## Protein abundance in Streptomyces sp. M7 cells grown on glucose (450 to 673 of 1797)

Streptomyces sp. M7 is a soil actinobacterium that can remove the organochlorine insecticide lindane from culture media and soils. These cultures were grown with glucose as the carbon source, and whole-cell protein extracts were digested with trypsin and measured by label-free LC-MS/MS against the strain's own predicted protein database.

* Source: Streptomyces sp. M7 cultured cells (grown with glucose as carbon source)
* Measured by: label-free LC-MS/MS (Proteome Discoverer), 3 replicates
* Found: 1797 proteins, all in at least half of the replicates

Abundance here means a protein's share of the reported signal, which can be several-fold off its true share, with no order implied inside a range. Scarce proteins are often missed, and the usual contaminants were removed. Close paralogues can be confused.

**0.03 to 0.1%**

| gene or accession | name |
| --- | --- |
| 1760.12.peg.1060 | OpcA, an allosteric effector of glucose-6-phosphate dehydrogenase, actinobacterial |
| 1760.12.peg.1077 | Iron-sulfur cluster assembly ATPase protein SufC |
| 1760.12.peg.1149 | putative secreted protein |
| 1760.12.peg.14 | Glycine dehydrogenase [decarboxylating] (glycine cleavage system P protein) (EC 1.4.4.2) |
| 1760.12.peg.1412 | putative sensor-like histidine kinase |
| 1760.12.peg.1509 | Threonyl-tRNA synthetase (EC 6.1.1.3) |
| 1760.12.peg.1519 | Pyridoxine biosynthesis glutamine amidotransferase, synthase subunit (EC 2.4.2.-) |
| 1760.12.peg.1521 | FIG000859: hypothetical protein |
| 1760.12.peg.1564 | Phosphopantothenoylcysteine decarboxylase (EC 4.1.1.36) / Phosphopantothenoylcysteine synthetase (EC 6.3.2.5) |
| 1760.12.peg.1715 | Phosphoribosylformylglycinamidine synthase, PurS subunit (EC 6.3.5.3) |
| 1760.12.peg.1877 | putative oxidoreductase |
| 1760.12.peg.197 | ClpB protein |
| 1760.12.peg.2021 | Succinate dehydrogenase flavoprotein subunit (EC 1.3.99.1) |
| 1760.12.peg.2242 | FIG01125699: hypothetical protein |
| 1760.12.peg.2245 | Dabb, Antibiotic biosynthesis monooxygenase |
| 1760.12.peg.2423 | 3-hydroxybutyryl-CoA dehydrogenase precursor (EC 1.1.1.157) |
| 1760.12.peg.2599 | FIG01128929: hypothetical protein |
| 1760.12.peg.262 | Myo-inositol 2-dehydrogenase (EC 1.1.1.18) |
| 1760.12.peg.2704 | Inorganic pyrophosphatase (EC 3.6.1.1) |
| 1760.12.peg.2713 | Malate synthase (EC 2.3.3.9) |
| 1760.12.peg.2728 | FIG01125340: hypothetical protein |
| 1760.12.peg.2758 | FIG01121630: hypothetical protein |
| 1760.12.peg.2873 | L-proline glycine betaine binding ABC transporter protein ProX (TC 3.A.1.12.1) |
| 1760.12.peg.2925 | Enoyl-CoA hydratase (EC 4.2.1.17) / 3-hydroxyacyl-CoA dehydrogenase (EC 1.1.1.35) / 3-hydroxybutyryl-CoA epimerase (EC 5.1.2.3) |
| 1760.12.peg.3088 | 1-phosphofructokinase (EC 2.7.1.56) |
| 1760.12.peg.3546 | uncharacterized protein probably involved in trehalose biosynthesis |
| 1760.12.peg.3626 | Hypothetical, related to broad specificity phosphatases COG0406 |
| 1760.12.peg.3885 | SSU ribosomal protein S9p (S16e) |
| 1760.12.peg.3924 | LSU ribosomal protein L4p (L1e) |
| 1760.12.peg.3940 | LSU ribosomal protein L10p (P0) |
| 1760.12.peg.4000 | NADH-ubiquinone oxidoreductase chain L (EC 1.6.5.3) |
| 1760.12.peg.4239 | 3-ketoacyl-CoA thiolase (EC 2.3.1.16) |
| 1760.12.peg.4268 | Phosphoribosylaminoimidazole carboxylase ATPase subunit (EC 4.1.1.21) |
| 1760.12.peg.4285 | FIG01121086: hypothetical protein |
| 1760.12.peg.4299 | Phosphomannomutase (EC 5.4.2.8) |
| 1760.12.peg.4302 | Mannose-6-phosphate isomerase (EC 5.3.1.8) |
| 1760.12.peg.4375 | hypothetical protein |
| 1760.12.peg.4394 | 3-oxoacyl-[acyl-carrier-protein] synthase, KASIII (EC 2.3.1.41) |
| 1760.12.peg.4395 | Malonyl CoA-acyl carrier protein transacylase (EC 2.3.1.39) |
| 1760.12.peg.4401 | Aldo-keto reductase |
| 1760.12.peg.4590 | Cytosol aminopeptidase PepA (EC 3.4.11.1) |
| 1760.12.peg.4616 | Cytochrome c oxidase polypeptide II (EC 1.9.3.1) |
| 1760.12.peg.4625 | Tryptophan synthase alpha chain (EC 4.2.1.20) |
| 1760.12.peg.4626 | Tryptophan synthase beta chain (EC 4.2.1.20) |
| 1760.12.peg.4631 | Anthranilate synthase, aminase component (EC 4.1.3.27) |
| 1760.12.peg.4676 | UDP-N-acetylmuramoylalanine--D-glutamate ligase (EC 6.3.2.9) |
| 1760.12.peg.4866 | Acetolactate synthase large subunit (EC 2.2.1.6) |
| 1760.12.peg.4886 | (R)-citramalate synthase (EC 2.3.1.182) |
| 1760.12.peg.4954 | Signal recognition particle, subunit Ffh SRP54 (TC 3.A.5.1.1) |
| 1760.12.peg.4959 | SSU ribosomal protein S16p |
| 1760.12.peg.4963 | LSU ribosomal protein L19p |
| 1760.12.peg.4999 | Thiamin ABC transporter, substrate-binding component |
| 1760.12.peg.540 | Acetyl-coenzyme A carboxyl transferase alpha chain (EC 6.4.1.2) / Acetyl-coenzyme A carboxyl transferase beta chain (EC 6.4.1.2) |
| 1760.12.peg.546 | Histidine ammonia-lyase (EC 4.3.1.3) |
| 1760.12.peg.5610 | Phosphoglucomutase (EC 5.4.2.2) |
| 1760.12.peg.5766 | Putative regulatory, ligand-binding protein related to C-terminal domains of K+ channels |
| 1760.12.peg.5882 | FIG01121405: hypothetical protein |
| 1760.12.peg.6171 | UDP-glucose 4-epimerase (EC 5.1.3.2) |
| 1760.12.peg.6174 | putative nucleotide sugar-1-phosphate transferase |
| 1760.12.peg.6204 | Putative ATP/GTP-binding protein |
| 1760.12.peg.6513 | putative ion channel subunit |
| 1760.12.peg.653 | Transcriptional regulator, GntR family |
| 1760.12.peg.683 | putative peptidase |
| 1760.12.peg.693 | 4Fe-4S ferredoxin, iron-sulfur binding |
| 1760.12.peg.697 | N-succinyl-L,L-diaminopimelate desuccinylase (EC 3.5.1.18) |
| 1760.12.peg.7012 | Putative cytoplasmic protein |
| 1760.12.peg.702 | Enoyl-CoA hydratase (EC 4.2.1.17) |
| 1760.12.peg.7061 | SOS-response repressor and protease LexA (EC 3.4.21.88) |
| 1760.12.peg.774 | Histidinol-phosphatase [alternative form] (EC 3.1.3.15) |

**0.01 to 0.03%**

| gene or accession | description |
| --- | --- |
| 1760.12.peg.1025 | Excinuclease ABC subunit B |
| 1760.12.peg.1033 | metallo-beta-lactamase superfamily protein |
| 1760.12.peg.1036 | Fructokinase (EC 2.7.1.4) |
| 1760.12.peg.1040 | Hypothetical ATP-binding protein UPF0042, contains P-loop |
| 1760.12.peg.1135 | FIG01128980: hypothetical protein |
| 1760.12.peg.1138 | Cysteine desulfurase (EC 2.8.1.7) |
| 1760.12.peg.117 | Biotin synthase (EC 2.8.1.6) |
| 1760.12.peg.1172 | Enoyl-CoA hydratase (EC 4.2.1.17) |
| 1760.12.peg.1226 | 4-nitrophenylphosphatase (EC 3.1.3.41) |
| 1760.12.peg.1239 | Glucoamylase (EC 3.2.1.3) |
| 1760.12.peg.1242 | ADP-ribose pyrophosphatase (EC 3.6.1.13) |
| 1760.12.peg.1375 | FIG01121495: hypothetical protein |
| 1760.12.peg.1381 | 5-methyltetrahydrofolate--homocysteine methyltransferase (EC 2.1.1.13) |
| 1760.12.peg.1404 | FIG019733: possible DNA-binding protein |
| 1760.12.peg.1420 | Iron utilization protein |
| 1760.12.peg.1455 | Histone acetyltransferase HPA2 and related acetyltransferases |
| 1760.12.peg.1462 | Glutamate N-acetyltransferase (EC 2.3.1.35) / N-acetylglutamate synthase (EC 2.3.1.1) |
| 1760.12.peg.1471 | Argininosuccinate lyase (EC 4.3.2.1) |
| 1760.12.peg.1525 | Preprotein translocase subunit YajC (TC 3.A.5.1.1) |
| 1760.12.peg.1531 | ATPase involved in DNA repair |
| 1760.12.peg.1537 | SSU ribosomal protein S4p (S9e) |
| 1760.12.peg.155 | putative oxidoreductase |
| 1760.12.peg.1551 | Transcription termination protein NusB |
| 1760.12.peg.1571 | Ribulose-phosphate 3-epimerase (EC 5.1.3.1) |
| 1760.12.peg.1572 | Transcriptional regulator, ArsR family |
| 1760.12.peg.1579 | Lysine 2-monooxygenase (EC 1.13.12.2) |
| 1760.12.peg.1680 | putative two-component system response regulator |
| 1760.12.peg.1801 | DUF124 domain-containing protein |
| 1760.12.peg.1809 | Aldo-keto reductase |
| 1760.12.peg.1814 | putative hydroxylase |
| 1760.12.peg.1831 | 3-oxoacyl-[acyl-carrier protein] reductase (EC 1.1.1.100) |
| 1760.12.peg.1889 | Bifunctional protein: zinc-containing alcohol dehydrogenase |
| 1760.12.peg.2005 | ABC transporter ATP-binding protein |
| 1760.12.peg.2032 | putative lipoprotein |
| 1760.12.peg.2101 | FIG01129694: hypothetical protein |
| 1760.12.peg.2124 | FIG00733046: hypothetical protein |
| 1760.12.peg.2144 | Zinc-dependent metalloprotease |
| 1760.12.peg.224 | Molybdopterin converting factor small subunit |
| 1760.12.peg.230 | Phosphotransferase system IIB components |
| 1760.12.peg.2306 | Prephenate dehydratase (EC 4.2.1.51) |
| 1760.12.peg.2321 | Cytochrome d ubiquinol oxidase subunit I (EC 1.10.3.-) |
| 1760.12.peg.2352 | SSU ribosomal protein S6p |
| 1760.12.peg.2355 | Alanine racemase |
| 1760.12.peg.2411 | FIG00818182: hypothetical protein |
| 1760.12.peg.2439 | Branched-chain alpha-keto acid dehydrogenase, E1 component, alpha subunit (EC 1.2.4.4) |
| 1760.12.peg.2440 | Branched-chain alpha-keto acid dehydrogenase, E1 component, beta subunit (EC 1.2.4.4) |
| 1760.12.peg.2495 | putative tellurium resistance protein |
| 1760.12.peg.254 | FIG01129961: hypothetical protein |
| 1760.12.peg.2568 | FIG01121295: hypothetical protein |
| 1760.12.peg.265 | Hypothetical NagD-like phosphatase, Actinobacterial subfamily |
| 1760.12.peg.2650 | Acetyl-coenzyme A synthetase (EC 6.2.1.1) |
| 1760.12.peg.2670 | DNA topoisomerase I (EC 5.99.1.2) |
| 1760.12.peg.2706 | hypothetical protein |
| 1760.12.peg.2738 | 2-hydroxy-3-oxopropionate reductase (EC 1.1.1.60) |
| 1760.12.peg.2899 | UDP-N-acetylmuramate--alanine ligase (EC 6.3.2.8) |
| 1760.12.peg.2924 | 3-ketoacyl-CoA thiolase (EC 2.3.1.16) |
| 1760.12.peg.2932 | Various polyols ABC transporter, ATP-binding component |
| 1760.12.peg.2937 | Sugar ABC transporter sugar-binding protein |
| 1760.12.peg.3028 | Trk system potassium uptake protein TrkA |
| 1760.12.peg.3049 | Thiosulfate sulfurtransferase, rhodanese (EC 2.8.1.1) |
| 1760.12.peg.3060 | FIG01121646: hypothetical protein |
| 1760.12.peg.3077 | Topoisomerase IV subunit B (EC 5.99.1.-) |
| 1760.12.peg.3080 | RNA polymerase sigma factor RpoD |
| 1760.12.peg.310 | 3'-to-5' oligoribonuclease (orn) |
| 1760.12.peg.3115 | Glutathione peroxidase (EC 1.11.1.9) |
| 1760.12.peg.3231 | FIG01170067: hypothetical protein |
| 1760.12.peg.331 | FIG01120835: hypothetical protein |
| 1760.12.peg.3312 | Phosphate regulon transcriptional regulatory protein PhoB (SphR) |
| 1760.12.peg.3314 | Phosphate transport system regulatory protein PhoU |
| 1760.12.peg.335 | Agmatinase (EC 3.5.3.11) |
| 1760.12.peg.3352 | FIG01127210: hypothetical protein |
| 1760.12.peg.3364 | two-component system response regulator |
| 1760.12.peg.3370 | Acetyl-CoA:Cys-GlcN-Ins acetyltransferase, mycothiol synthase MshD |
| 1760.12.peg.3375 | Polyphosphate kinase (EC 2.7.4.1) |
| 1760.12.peg.338 | beta-lactamase |
| 1760.12.peg.3422 | Pyruvate kinase (EC 2.7.1.40) |
| 1760.12.peg.3499 | Ferredoxin reductase |
| 1760.12.peg.3665 | Rod shape-determining protein MreB |
| 1760.12.peg.37 | iron sulphur protein |
| 1760.12.peg.3708 | Thymidine phosphorylase (EC 2.4.2.4) |
| 1760.12.peg.3746 | Succinate dehydrogenase iron-sulfur protein (EC 1.3.99.1) |
| 1760.12.peg.3769 | Tryptophanyl-tRNA synthetase (EC 6.1.1.2) |
| 1760.12.peg.3870 | Inactive homolog of metal-dependent proteases, putative molecular chaperone |
| 1760.12.peg.3873 | ATPase YjeE, predicted to have essential role in cell wall biosynthesis |
| 1760.12.peg.3920 | LSU ribosomal protein L22p (L17e) |
| 1760.12.peg.3942 | LSU ribosomal protein L1p (L10Ae) |
| 1760.12.peg.3955 | MaoC family dehydratase |
| 1760.12.peg.3978 | putative two-component system response regulator |
| 1760.12.peg.398 | D-3-phosphoglycerate dehydrogenase (EC 1.1.1.95) |
| 1760.12.peg.3991 | FIG01123416: hypothetical protein |
| 1760.12.peg.4007 | NADH-ubiquinone oxidoreductase chain E (EC 1.6.5.3) |
| 1760.12.peg.4010 | NADH-ubiquinone oxidoreductase chain B (EC 1.6.5.3) |
| 1760.12.peg.4087 | Porphobilinogen synthase (EC 4.2.1.24) |
| 1760.12.peg.4197 | Ribose-phosphate pyrophosphokinase (EC 2.7.6.1) |
| 1760.12.peg.4198 | N-acetylglucosamine-1-phosphate uridyltransferase (EC 2.7.7.23) / Glucosamine-1-phosphate N-acetyltransferase (EC 2.3.1.157) |
| 1760.12.peg.4265 | putative two-component system response regulator |
| 1760.12.peg.4270 | putative dipeptidase |
| 1760.12.peg.4275 | UDP-glucose dehydrogenase (EC 1.1.1.22) |
| 1760.12.peg.4276 | Butyryl-CoA dehydrogenase (EC 1.3.99.2) |
| 1760.12.peg.4290 | Lactyl (2) diphospho-(5')guanosine:7,8-didemethyl-8-hydroxy-5-deazariboflavin 2-phospho-L-lactate transferase |
| 1760.12.peg.4336 | UDP-glucose 4-epimerase (EC 5.1.3.2) |
| 1760.12.peg.4396 | Regulator of polyketide synthase expression |
| 1760.12.peg.4500 | putative oxidoreductase |
| 1760.12.peg.4609 | Quinolinate synthetase (EC 2.5.1.72) |
| 1760.12.peg.4615 | Cysteine desulfurase (EC 2.8.1.7) |
| 1760.12.peg.4640 | Histidinol-phosphate aminotransferase (EC 2.6.1.9) |
| 1760.12.peg.4641 | Histidinol dehydrogenase (EC 1.1.1.23) |
| 1760.12.peg.466 | FIG00544229: hypothetical protein |
| 1760.12.peg.4684 | MoxR-like ATPases |
| 1760.12.peg.4688 | S-adenosylmethionine-dependent methyltransferase |
| 1760.12.peg.4697 | Thiamin-phosphate pyrophosphorylase (EC 2.5.1.3) |
| 1760.12.peg.4736 | Cysteine desulfurase (EC 2.8.1.7) |
| 1760.12.peg.4737 | Anthranilate phosphoribosyltransferase (EC 2.4.2.18) |
| 1760.12.peg.4824 | Aminomethyltransferase (glycine cleavage system T protein) (EC 2.1.2.10) |
| 1760.12.peg.4892 | Acetyl-coenzyme A carboxyl transferase alpha chain (EC 6.4.1.2) / Acetyl-coenzyme A carboxyl transferase beta chain (EC 6.4.1.2) |
| 1760.12.peg.4919 | Glycerol-3-phosphate dehydrogenase |
| 1760.12.peg.4931 | Phosphopantetheine adenylyltransferase (EC 2.7.7.3) |
| 1760.12.peg.4957 | Prolyl-tRNA synthetase (EC 6.1.1.15) |
| 1760.12.peg.4978 | Uridylate kinase (EC 2.7.4.-) |
| 1760.12.peg.5004 | FIG01123807: hypothetical protein |
| 1760.12.peg.5064 | hypothetical protein |
| 1760.12.peg.5242 | possible regulator protein |
| 1760.12.peg.5247 | cAMP-binding proteins - catabolite gene activator and regulatory subunit of cAMP-dependent protein kinases |
| 1760.12.peg.5512 | putative polyketide synthase. |
| 1760.12.peg.560 | Peptide methionine sulfoxide reductase MsrA (EC 1.8.4.11) |
| 1760.12.peg.5686 | Dihydrofolate reductase (EC 1.5.1.3) |
| 1760.12.peg.571 | Mycothiol S-conjugate amidase Mca |
| 1760.12.peg.5880 | Zn-dependent hydrolase, RNA-metabolising, CPSF 100 kDa analog |
| 1760.12.peg.5896 | N-carbamoylputrescine amidase (3.5.1.53) / Omega amidase (Nit2 homolog) |
| 1760.12.peg.5923 | Phosphatidylserine decarboxylase (EC 4.1.1.65) |
| 1760.12.peg.5925 | Mesaconyl-CoA hydratase |
| 1760.12.peg.6059 | Beta-lactamase class C and other penicillin binding proteins |
| 1760.12.peg.615 | FIG01132737: hypothetical protein |
| 1760.12.peg.6152 | Enoyl-CoA hydratase (EC 4.2.1.17) / 3-hydroxyacyl-CoA dehydrogenase (EC 1.1.1.35) / 3-hydroxybutyryl-CoA epimerase (EC 5.1.2.3) |
| 1760.12.peg.6162 | Transcription accessory protein (S1 RNA-binding domain) |
| 1760.12.peg.6168 | ATP-binding protein with a histidine kinase-like ATPase domain |
| 1760.12.peg.6291 | putative esterase |
| 1760.12.peg.6378 | Chaperone protein HtpG |
| 1760.12.peg.6408 | Catalyzes the cleavage of p-aminobenzoyl-glutamate to p-aminobenzoate and glutamate, subunit A |
| 1760.12.peg.6418 | Electron transfer flavoprotein, beta subunit |
| 1760.12.peg.6425 | Low-specificity L-threonine aldolase (EC 4.1.2.5) |
| 1760.12.peg.6426 | putative oxidoreductase |
| 1760.12.peg.6491 | FIG01125730: hypothetical protein |
| 1760.12.peg.694 | N-succinyl-L,L-diaminopimelate aminotransferase alternative (EC 2.6.1.17) |
| 1760.12.peg.703 | hypothetical protein |
| 1760.12.peg.7055 | putative hydrolase |
| 1760.12.peg.7082 | putative glutamate uptake system ATP-binding protein |
| 1760.12.peg.728 | Transcriptional regulator, TetR family |
| 1760.12.peg.747 | Catalyzes the cleavage of p-aminobenzoyl-glutamate to p-aminobenzoate and glutamate, subunit A |
| 1760.12.peg.791 | Ribonucleotide reductase of class Ia (aerobic), beta subunit (EC 1.17.4.1) |
| 1760.12.peg.921 | Cob(I)alamin adenosyltransferase PduO (EC 2.5.1.17) |
| 1760.12.peg.928 | cell division protein SepF |
| 1760.12.peg.934 | Phosphate acetyltransferase (EC 2.3.1.8) |
| 1760.12.peg.943 | cholesterol esterase |
| 1760.12.peg.994 | Translation initiation inhibitor |